== Rchy1 RING finger and CHY zinc finger domain-containing protein 1 in Mus musculus ==

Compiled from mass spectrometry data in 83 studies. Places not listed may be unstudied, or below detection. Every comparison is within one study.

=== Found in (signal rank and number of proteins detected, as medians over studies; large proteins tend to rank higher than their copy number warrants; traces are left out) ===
- podocytes: no. 2000 of 7400 (1 study)
- late 1-cell embryo: no. 2200 of 5200 (2 studies, 1700 to 2700)
- late 2-cell embryo: no. 2400 of 5200 (2 studies, 2100 to 2600)
- embryonic stem cells: no. 2800 of 7200 (5 studies, 2500 to 5300)
- MII oocytes: no. 2400 of 5200 (2 studies, 2100 to 2700)
- immortalized bone marrow-derived macrophages: no. 2500 of 5100 (1 study)
- naive CD4+ T cells: no. 2300 of 4200 (2 studies, 1600 to 3000)
- IMG microglial cells: no. 3300 of 8100 (1 study)
- activated splenocytes: no. 2800 of 5000 (1 study)
- embryonic cerebral cortex: no. 2900 of 5300 (1 study)
- brown adipose tissue: no. 3700 of 7900 (1 study)
- cortical astrocytes: no. 3400 of 6500 (1 study)
- colon epithelial cells: no. 3700 of 7300 (2 studies, 3600 to 3900)
- blood myeloid cells: no. 3400 of 6000 (1 study)
- left ventricle: no. 3100 of 4900 (1 study)
- thoracic aorta: no. 4000 of 7900 (1 study)
- activated CD4+ T cells: no. 3000 of 4400 (1 study)
- subcutaneous adipose tissue: no. 4200 of 8700 (1 study)
- bone marrow inflammatory monocytes: no. 3700 of 6700 (1 study)
- retina: no. 3500 of 5800 (1 study)
- liver: no. 3900 of 7100 (6 studies, 2700 to 6200)
- lung adenocarcinoma cells: no. 3400 of 5500 (1 study)
- B cells: no. 3800 of 6800 (2 studies, 3600 to 4000)
- left atrium: no. 3400 of 5500 (1 study)
- bone marrow-derived macrophages: no. 4200 of 7800 (3 studies, 3900 to 5200)
- RAW264.7 cells: no. 3400 of 4900 (1 study)
- visceral adipose tissue: no. 4500 of 8700 (1 study)
- peritoneal macrophages: no. 4000 of 6800 (1 study)
- right ventricle: no. 3500 of 5100 (1 study)
- CD4+ T cells: no. 3900 of 6600 (6 studies, 2700 to 5100)
- right atrium: no. 3600 of 5500 (1 study)
- primary myoblasts: no. 3800 of 6000 (1 study)
- embryo head: no. 4300 of 7400 (1 study)
- posterior presomitic mesoderm: no. 4400 of 7800 (1 study)
- E0771 cells: no. 3900 of 6000 (1 study)
- tenocytes: no. 4000 of 6200 (1 study)
- glomeruli: no. 5100 of 9700 (1 study)
- colon epithelium (Mus musculus with Citrobacter rodentium): no. 4100 of 6300 (1 study)
- Th2 cells: no. 4400 of 7100 (1 study)
- MutuDC cells: no. 4200 of 6400 (1 study)
- CD8 T cells: no. 4400 of 7100 (3 studies, 3600 to 4600)
- B16-F10 cells: no. 4600 of 7400 (1 study)
- ML-1 cells: no. 4500 of 7100 (1 study)
- blood progenitor cells: no. 4900 of 8300 (1 study)
- embryonic fibroblasts: no. 4900 of 8300 (4 studies, 4000 to 5400)
- lymph node T cells: no. 4600 of 7000 (1 study)
- anterior presomitic mesoderm: no. 4800 of 7800 (1 study)
- primary neurons: no. 5300 of 9200 (1 study)
- NSC-34 cells: no. 4400 of 6300 (1 study)
- stomach: no. 4900 of 7700 (1 study)
- somites: no. 5000 of 7800 (1 study)
- NIH-3T3 cells: no. 4800 of 6800 (1 study)
- pancreas: no. 5100 of 7900 (1 study)
- cortical neurons: no. 4800 of 6900 (1 study)
- spinal cord stem cell cultures: no. 5200 of 7700 (1 study)
- thymus: no. 5400 of 8000 (1 study)
- brain: no. 6100 of 9900 (1 study)
- striatum: no. 5900 of 8800 (1 study)

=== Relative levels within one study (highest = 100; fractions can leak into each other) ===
- late 1-cell embryo 100, late 2-cell embryo 73, MII oocytes 72, 4-cell embryo 50, down to blastocyst 27
- fractions of neural stem cells: cytosol 100, whole 51, nucleus 34

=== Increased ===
- Compound 27 Elovl1 inhibitor (7 days) vs vehicle, in membrane fraction of bone marrow cells from INR leukemic mice co-cultured with bone marrow endothelial cells: 2.9x (n=3)
- Usp30 knockout vs wild type, IL-2 maintained, in in vitro activated cytotoxic T lymphocytes from mouse, maintained in IL-2: 1.6x (n=4)
- Usp30 knockout vs wild type, both restimulated with anti-CD3 for 4.5 h, in in vitro activated cytotoxic T lymphocytes from mouse, maintained in IL-2: 1.7x (n=4)
- Usp30 knockout vs wild type, both restimulated with anti-CD3 for 4.5 h plus cycloheximide, in in vitro activated cytotoxic T lymphocytes from mouse, maintained in IL-2: 1.6x (n=4)

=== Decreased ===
- activated vs naive, in primary B cells from mouse lymph nodes: 4.4x (n=3)
- LPS and IL-4 (24 h) vs naive, in CD19+ B cells sorted from lymph nodes of adult C57BL/6 mice: 4.8x (n=3)
- TLR9 ligand added vs none, in wild-type B cells stimulated with anti-IgM and anti-CD40, in splenic CD23+ B cells from mice, purified and stimulated in vitro: 1.4x (n=4)
- TLR9 ligand added vs none, in Rock1 knockout B cells stimulated with anti-IgM and anti-CD40, in splenic CD23+ B cells from mice, purified and stimulated in vitro: 1.4x (n=4)
- anti-CD40 (40 h) vs naive, in B cells purified from lymph nodes of adult C57BL/6 mice: 2.2x (n=3)
- anti-IgM (40 h) vs naive, in B cells purified from lymph nodes of adult C57BL/6 mice: 2.3x (n=3)
- anti-IgM + anti-CD40 (40 h) vs naive, in B cells purified from lymph nodes of adult C57BL/6 mice: 3.8x (n=3)
- anti-IgM + anti-CD40 + IL-4 (40 h) vs naive, in B cells purified from lymph nodes of adult C57BL/6 mice: 2.3x (n=3)
- 4 weeks vs 1 week of age, in brain of C57BL/6J mice: 1.7x (n=9)
- 24 h starvation vs untreated, in cultured Kras-driven mouse cancer cells (PMXS vector control line): 1.4x (n=3)
- wild-type C. rodentium-attached cells (6 dpi) vs uninfected, in EpCAM+ colonic epithelial cells sorted from distal colon of C57BL/6 mice: 1.6x (n=3)
- CRM12 C. rodentium-attached cells (6 dpi) vs uninfected, in EpCAM+ colonic epithelial cells sorted from distal colon of C57BL/6 mice: 1.6x (n=3)
- CYLD-deficient vs wild-type, day 4 of reprogramming, in mouse embryonic fibroblasts and early iPSC colonies during reprogramming with Yamanaka factors: 1.6x (n=3)
- 48 h of epiblast-like cell induction vs untreated, in mouse embryonic stem cells (E14TG2a) differentiated towards epiblast-like cells: 1.5x (n=4)
- 96 h vs 0 h, in mouse embryonic stem cell-derived gastruloids: quantified only in 0 h (n=3)
- interleukin-4 (24 h) vs untreated, in Kdm5b knockout cells, in immortalized adult-derived mouse microglial (IMG) cells: 1.5x (n=3)
- osmotic stress (sucrose 450 mosm/L, 24 h) vs control medium, both mock transfected, in mouse embryonic fibroblast (MEF) cells: quantified only in mock control (n=5)
- osmotic stress (sucrose 450 mosm/L, 24 h) vs control medium, both Bpgm knockdown, in mouse embryonic fibroblast (MEF) cells: quantified only in siBPGM control (n=5)
- CpG vs mock, in MutuDC dendritic cell line from mouse: 1.8x (n=3)
- 24 h 2D culture of primary hepatocytes vs whole liver, in primary hepatocytes isolated from liver of adult male C57BL/6NTac mice and 2D-cultured vs liver of adult male C57BL/6NTac mice: 2.6x (n=8)
- Pkp2 conditional knockout vs control, in right ventricle of mice: 1.4x (n=5)
- early pachytene vs zygotene spermatocytes, in sorted male germ cells from mouse testis: 2.1x (n=3)

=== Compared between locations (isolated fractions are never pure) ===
- kidney vs liver, ZT4, in Mus musculus nuclear extract: 1.6x higher (n=3)
- nucleus vs cytosol, in mouse neural stem cells: 2.9x lower (n=4)